VIT_06s0004g04200 (Ras-related protein RABE1c) in Vitis vinifera

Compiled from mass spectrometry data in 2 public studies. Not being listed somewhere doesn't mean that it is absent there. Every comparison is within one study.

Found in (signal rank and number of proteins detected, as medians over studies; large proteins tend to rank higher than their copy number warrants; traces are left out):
  berry mesocarp [rank 620 of 1400 (1 study)]
  leaf petiole (Vitis vinifera with Grapevine red blotch virus) [rank 1800 of 4000 (1 study)]
  leaf petiole [rank 1900 of 3900 (1 study)]
  leaf [rank 1800 of 2900 (1 study)]
  leaf (Vitis vinifera with Grapevine red blotch virus) [rank 1800 of 3000 (1 study)]

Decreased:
  post-veraison vs pre-veraison — berry mesocarp of Niagara Rosada grapevine — 1.8-fold (n=3)
  post-veraison vs veraison — berry mesocarp of Niagara Rosada grapevine — 1.5-fold (n=3)